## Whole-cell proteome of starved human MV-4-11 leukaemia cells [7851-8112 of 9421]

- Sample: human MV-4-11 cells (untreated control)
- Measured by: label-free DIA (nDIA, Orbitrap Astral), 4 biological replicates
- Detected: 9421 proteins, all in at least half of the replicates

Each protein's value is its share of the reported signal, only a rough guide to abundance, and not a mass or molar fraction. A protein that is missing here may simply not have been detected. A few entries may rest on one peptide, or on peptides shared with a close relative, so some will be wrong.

| rank | gene name | amount (ppm) |
| --- | --- | --- |
| 7851 | DHDDS | 4.1 |
| 7852 | TRIM37 | 4.1 |
| 7853 | SMIM1 | 4.1 |
| 7854 | FAM53C | 4.1 |
| 7855 | PCDHGA11 | 4.1 |
| 7856 | FANCF | 4.1 |
| 7857 | MAP4K3 | 4.1 |
| 7858 | MTFMT | 4.1 |
| 7859 | BTN2A1 | 4 |
| 7860 | MIB2 | 4 |
| 7861 | ZRANB3 | 4 |
| 7862 | ZNF184 | 4 |
| 7863 | SPATA2 | 4 |
| 7864 | ETS2 | 4 |
| 7865 | UFSP1 | 4 |
| 7866 | IFT70A | 4 |
| 7867 | KANSL2 | 4 |
| 7868 | FANCL | 4 |
| 7869 | SNAPC1 | 4 |
| 7870 | ZNF561 | 4 |
| 7871 | TGIF2 | 4 |
| 7872 | CFAP45 | 4 |
| 7873 | IFT80 | 4 |
| 7874 | HSD11B1 | 4 |
| 7875 | ZGRF1 | 4 |
| 7876 | ZNF195 | 4 |
| 7877 | SEC14L4 | 4 |
| 7878 | TSTD2 | 4 |
| 7879 | CLN3 | 4 |
| 7880 | CASP8AP2 | 4 |
| 7881 | IFIH1 | 4 |
| 7882 | NLRC4 | 4 |
| 7883 | PLEKHG2 | 4 |
| 7884 | DNLZ | 4 |
| 7885 | ZNF146 | 4 |
| 7886 | PLPPR2 | 4 |
| 7887 | ZNF131 | 4 |
| 7888 | ANKRD39 | 4 |
| 7889 | REX1BD | 4 |
| 7890 | SIK2 | 4 |
| 7891 | CCDC77 | 4 |
| 7892 | NUS1 | 3.9 |
| 7893 | ABITRAM | 3.9 |
| 7894 | ZSWIM7 | 3.9 |
| 7895 | CD302 | 3.9 |
| 7896 | SLC2A6 | 3.9 |
| 7897 | WHR1 | 3.9 |
| 7898 | MX2 | 3.9 |
| 7899 | FAM118A | 3.9 |
| 7900 | STIMATE | 3.9 |
| 7901 | RARA | 3.9 |
| 7902 | RASSF3 | 3.9 |
| 7903 | NAA60 | 3.9 |
| 7904 | ZNF566 | 3.9 |
| 7905 | AREL1 | 3.9 |
| 7906 | MIEF2 | 3.9 |
| 7907 | ZNF675 | 3.9 |
| 7908 | PRKCQ | 3.9 |
| 7909 | PIAS3 | 3.9 |
| 7910 | POMT1 | 3.9 |
| 7911 | PLXNC1 | 3.9 |
| 7912 | AFMID | 3.9 |
| 7913 | ST8SIA4 | 3.9 |
| 7914 | GGNBP2 | 3.9 |
| 7915 | SETD5 | 3.9 |
| 7916 | WFS1 | 3.9 |
| 7917 | PYURF | 3.9 |
| 7918 | SLC36A1 | 3.9 |
| 7919 | MTRF1 | 3.9 |
| 7920 | MOB3C | 3.9 |
| 7921 | RELL1 | 3.9 |
| 7922 | ARHGEF17 | 3.9 |
| 7923 | MPO | 3.9 |
| 7924 | SLFN5 | 3.9 |
| 7925 | KCTD20 | 3.9 |
| 7926 | AKT3 | 3.9 |
| 7927 | TROAP | 3.9 |
| 7928 | FNIP1 | 3.8 |
| 7929 | ZNF276 | 3.8 |
| 7930 | KIAA0586 | 3.8 |
| 7931 | CYB5D2 | 3.8 |
| 7932 | AMMECR1L | 3.8 |
| 7933 | EFNB1 | 3.8 |
| 7934 | PRKAB2 | 3.8 |
| 7935 | AKAP7 | 3.8 |
| 7936 | TSC22D2 | 3.8 |
| 7937 | ANKRD49 | 3.8 |
| 7938 | ZC3H3 | 3.8 |
| 7939 | PABIR2 | 3.8 |
| 7940 | TLCD1 | 3.8 |
| 7941 | EXTL3 | 3.8 |
| 7942 | EID2 | 3.8 |
| 7943 | ZNF48 | 3.8 |
| 7944 | NDFIP1 | 3.8 |
| 7945 | RNF187 | 3.8 |
| 7946 | SPINDOC | 3.8 |
| 7947 | FCGR2B | 3.8 |
| 7948 | ZNF581 | 3.8 |
| 7949 | TEPSIN | 3.8 |
| 7950 | WWC3 | 3.8 |
| 7951 | ZNF100 | 3.8 |
| 7952 | SREBF1 | 3.8 |
| 7953 | ARL4C | 3.8 |
| 7954 | STAT4 | 3.8 |
| 7955 | SOS2 | 3.8 |
| 7956 | TFEB | 3.8 |
| 7957 | ENTPD6 | 3.8 |
| 7958 | RLIM | 3.8 |
| 7959 | GZF1 | 3.8 |
| 7960 | CCDC85B | 3.8 |
| 7961 | SESN1 | 3.8 |
| 7962 | CSF2RA | 3.8 |
| 7963 | SEPTIN5 | 3.8 |
| 7964 | ACOT2 | 3.8 |
| 7965 | MFAP3 | 3.8 |
| 7966 | C6orf136 | 3.8 |
| 7967 | TXNL4B | 3.8 |
| 7968 | CEP295 | 3.8 |
| 7969 | NRIP1 | 3.8 |
| 7970 | ACAD11 | 3.8 |
| 7971 | REST | 3.8 |
| 7972 | CDK18 | 3.8 |
| 7973 | NACC2 | 3.8 |
| 7974 | SLC6A8 | 3.8 |
| 7975 | ADAT1 | 3.8 |
| 7976 | TTC14 | 3.8 |
| 7977 | ARV1 | 3.7 |
| 7978 | MANEAL | 3.7 |
| 7979 | SLC25A33 | 3.7 |
| 7980 | NPM2 | 3.7 |
| 7981 | ISL2 | 3.7 |
| 7982 | NGRN | 3.7 |
| 7983 | FOXRED2 | 3.7 |
| 7984 | TBC1D12 | 3.7 |
| 7985 | GALNT3 | 3.7 |
| 7986 | MIGA2 | 3.7 |
| 7987 | RNF24 | 3.7 |
| 7988 | LPIN3 | 3.7 |
| 7989 | MFSD8 | 3.7 |
| 7990 | KIAA1586 | 3.7 |
| 7991 | HMX2 | 3.7 |
| 7992 | TASL | 3.7 |
| 7993 | SPRTN | 3.7 |
| 7994 | HTD2 | 3.7 |
| 7995 | CEP83 | 3.7 |
| 7996 | NLRP1 | 3.7 |
| 7997 | ZSCAN26 | 3.7 |
| 7998 | MCUB | 3.7 |
| 7999 | ITGAX | 3.7 |
| 8000 | RGS12 | 3.7 |
| 8001 | AFAP1 | 3.7 |
| 8002 | BAHCC1 | 3.7 |
| 8003 | MT1G | 3.7 |
| 8004 | CHSY3 | 3.7 |
| 8005 | ZCCHC4 | 3.7 |
| 8006 | HMBOX1 | 3.7 |
| 8007 | MCPH1 | 3.7 |
| 8008 | RNF168 | 3.7 |
| 8009 | E2F3 | 3.7 |
| 8010 | HHEX | 3.7 |
| 8011 | SDCCAG8 | 3.7 |
| 8012 | ZFAND3 | 3.7 |
| 8013 | FAM117A | 3.6 |
| 8014 | SRD5A3 | 3.6 |
| 8015 | DCAF4 | 3.6 |
| 8016 | ZSCAN25 | 3.6 |
| 8017 | TPST2 | 3.6 |
| 8018 | ABCB6 | 3.6 |
| 8019 | ZNF667 | 3.6 |
| 8020 | FAM86B2/FAM86B1 | 3.6 |
| 8021 | AOAH | 3.6 |
| 8022 | SEMA6A | 3.6 |
| 8023 | LRRTM4 | 3.6 |
| 8024 | CRELD1 | 3.6 |
| 8025 | IGF1R | 3.6 |
| 8026 | PAQR4 | 3.6 |
| 8027 | ARHGEF39 | 3.6 |
| 8028 | ANKRD12 | 3.6 |
| 8029 | SGO1 | 3.6 |
| 8030 | LMF1 | 3.6 |
| 8031 | FBXW2 | 3.6 |
| 8032 | ZDHHC4 | 3.6 |
| 8033 | METTL8 | 3.6 |
| 8034 | TANC2 | 3.6 |
| 8035 | LSM10 | 3.6 |
| 8036 | ELF4 | 3.6 |
| 8037 | TMCO3 | 3.6 |
| 8038 | CLGN | 3.6 |
| 8039 | CEP72 | 3.6 |
| 8040 | R3HDM4 | 3.6 |
| 8041 | PTGER4 | 3.6 |
| 8042 | TADA2A | 3.6 |
| 8043 | CCDC144CP | 3.6 |
| 8044 | XPR1 | 3.6 |
| 8045 | ARHGEF10 | 3.6 |
| 8046 | TRAF3 | 3.6 |
| 8047 | BTN3A3 | 3.6 |
| 8048 | DLG5 | 3.6 |
| 8049 | DALRD3 | 3.6 |
| 8050 | ZDHHC18 | 3.6 |
| 8051 | TMEM18 | 3.6 |
| 8052 | TUBB8 | 3.6 |
| 8053 | CLK1 | 3.6 |
| 8054 | FOXO3B | 3.5 |
| 8055 | SNX19 | 3.5 |
| 8056 | ZNF407 | 3.5 |
| 8057 | C2orf68 | 3.5 |
| 8058 | SLC1A3 | 3.5 |
| 8059 | FBXL3 | 3.5 |
| 8060 | MEX3C | 3.5 |
| 8061 | ZNF526 | 3.5 |
| 8062 | HERPUD1 | 3.5 |
| 8063 | NCOA1 | 3.5 |
| 8064 | HAGHL | 3.5 |
| 8065 | RAP1GAP | 3.5 |
| 8066 | PRMT2 | 3.5 |
| 8067 | DNMT3B | 3.5 |
| 8068 | PLEKHB2 | 3.5 |
| 8069 | ZNF460 | 3.5 |
| 8070 | ZNF350 | 3.5 |
| 8071 | PPM1D | 3.5 |
| 8072 | SMIM11 | 3.5 |
| 8073 | GNPTAB | 3.5 |
| 8074 | ZNF414 | 3.5 |
| 8075 | DPH3 | 3.5 |
| 8076 | NET1 | 3.5 |
| 8077 | FAM110A | 3.5 |
| 8078 | TRIM44 | 3.5 |
| 8079 | PBLD | 3.5 |
| 8080 | CRAMP1 | 3.5 |
| 8081 | FUT7 | 3.5 |
| 8082 | PPFIA4 | 3.5 |
| 8083 | SLC25A14 | 3.5 |
| 8084 | POLR1H | 3.5 |
| 8085 | PAGR1 | 3.5 |
| 8086 | SHQ1 | 3.5 |
| 8087 | TMCO4 | 3.5 |
| 8088 | CALHM2 | 3.5 |
| 8089 | GCNT1 | 3.5 |
| 8090 | COL1A1 | 3.4 |
| 8091 | CISH | 3.4 |
| 8092 | GLCCI1 | 3.4 |
| 8093 | RNF11 | 3.4 |
| 8094 | ZBED5 | 3.4 |
| 8095 | BCL2L12 | 3.4 |
| 8096 | TNK2 | 3.4 |
| 8097 | ADAMTSL4 | 3.4 |
| 8098 | IFNAR2 | 3.4 |
| 8099 | ANO1 | 3.4 |
| 8100 | GANC | 3.4 |
| 8101 | TTC39B | 3.4 |
| 8102 | BCL2L11 | 3.4 |
| 8103 | MEF2A | 3.4 |
| 8104 | CCDC126 | 3.4 |
| 8105 | C1RL | 3.4 |
| 8106 | CHCHD10 | 3.4 |
| 8107 | ZNF324 | 3.4 |
| 8108 | AGO4 | 3.4 |
| 8109 | YAE1 | 3.4 |
| 8110 | RCHY1 | 3.4 |
| 8111 | FBXL4 | 3.4 |
| 8112 | APBA1 | 3.4 |